# Major urinary protein 1 (Mup1) in Mus musculus [P11588]

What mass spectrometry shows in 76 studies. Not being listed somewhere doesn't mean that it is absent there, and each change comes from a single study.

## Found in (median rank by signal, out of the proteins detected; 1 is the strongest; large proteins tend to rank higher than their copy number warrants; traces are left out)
  urine	rank 5 of 420 (7 studies, 1 to 15)
  efferent mesenteric lymph	rank 48 of 350 (1 study)
  afferent mesenteric lymph	rank 51 of 330 (1 study)
  kidney tubules	rank 260 of 6600 (1 study)
  saliva	rank 230 of 2700 (1 study)
  blood plasma	rank 160 of 610 (6 studies, 61 to 230)
  epididymal white adipose tissue	rank 470 of 3400 (2 studies, 83 to 860)
  cerebrospinal fluid	rank 300 of 1300 (4 studies, 58 to 1000)
  blood serum	rank 230 of 660 (2 studies, 160 to 310)
  tear fluid	rank 430 of 1300 (2 studies, 240 to 620)
  liver	rank 950 of 4200 (29 studies, middle half 150 to 2100)
  kidney glomerulus	rank 1600 of 8800 (1 study)
  visceral adipose tissue	rank 1400 of 6300 (2 studies, 970 to 1800)
  tendon	rank 1200 of 3600 (1 study)
  subcutaneous adipose tissue	rank 2200 of 8700 (1 study)
  right atrium	rank 2300 of 5500 (1 study)
  left atrium	rank 2500 of 5500 (1 study)
  right ventricle	rank 2500 of 5100 (1 study)
  quadriceps muscle	rank 2300 of 4200 (2 studies, 1100 to 3600)
  left ventricle	rank 2600 of 4900 (1 study)
  muscle-tendon junction	rank 2300 of 3400 (1 study)
  hippocampal graft (Homo sapiens with Mus musculus)	rank 3700 of 7600 (1 study)
  lung	rank 3900 of 7900 (3 studies, 580 to 4300)
  thymus	rank 4200 of 8000 (1 study)
  pancreas	rank 4200 of 7900 (1 study)
  striatum	rank 5200 of 7800 (1 study)

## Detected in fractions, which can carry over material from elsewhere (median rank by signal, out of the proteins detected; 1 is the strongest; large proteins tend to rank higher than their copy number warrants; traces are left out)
  blood plasma, VLDL	rank 52 of 240 (1 study)
  liver, mitochondria	rank 310 of 2500 (2 studies, 36 to 590)
  liver, membranes	rank 340 of 1700 (1 study)

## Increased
  unilateral ureteral obstruction vs sham operation — kidney of adult mice — 13-fold (n=5)
  liver-specific Uox knockout vs control — kidney of mice with hepatocyte-specific Uox deletion and control mice — quantified only in Uox cko (n=6)

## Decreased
  adenine-induced chronic kidney disease vs control diet, both vehicle-treated — blood serum of adult male C57BL/6JCrl mice — quantified only in control vehicle (n=5)
  adenine-induced chronic kidney disease vs control diet, both vehicle-treated — tibial bone marrow of adult male C57BL/6JCrl mice — 3.9-fold (n=5)
  adenine-induced chronic kidney disease vs control diet, both vehicle-treated — tibial cortical bone of adult male C57BL/6JCrl mice with bone marrow removed — 3.9-fold (n=5)
  30% caloric restriction vs ad libitum feeding, both with vehicle — kidney of adult male C57Bl6 mice — 2.7-fold (n=5)
  DEN-induced tumor vs saline-treated liver — mitochondria isolated from liver of adult C3H/HeJ mice — 20-fold (n=8)
  DEN-induced tumor vs nontumor tissue of DEN-treated mice — mitochondria isolated from liver of adult C3H/HeJ mice — 14-fold (n=9)
  Apc/Smad4 intestinal cancer cachexia vs wild-type littermates, females — liver of C57BL/6N-background mice — 4.4-fold (n=2)
  Apc/Smad4 intestinal cancer cachexia vs wild-type littermates, males — liver of C57BL/6N-background mice — 9.1-fold (n=2)
  SEKI melanoma xenograft cachexia vs tumour-free controls, females — liver of BALB/c nude mice — 2.7-fold (n=2)
  SEKI melanoma xenograft cachexia vs tumour-free controls, males — liver of BALB/c nude mice — 7.6-fold (n=2)
  high-fat diet vs regular chow diet, 6 months — liver of Ldlr-deficient mice — 130-fold (n=6)
  C26 tumour-bearing cachexia vs PBS control, both vehicle-treated — liver of adult male CD2F1 mice — 4.6-fold (n=4)
  Mov10l1 conditional knockout vs littermate control — testes of adult mice — 3.5-fold (n=5)
  4 weeks of hormone pellet vs before treatment — urine of mice — 1.9-fold (n=8)

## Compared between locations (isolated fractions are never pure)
  tendon vs muscle-tendon junction — soleus muscle of mice, dissected into parts — 3.6-fold higher (n=4)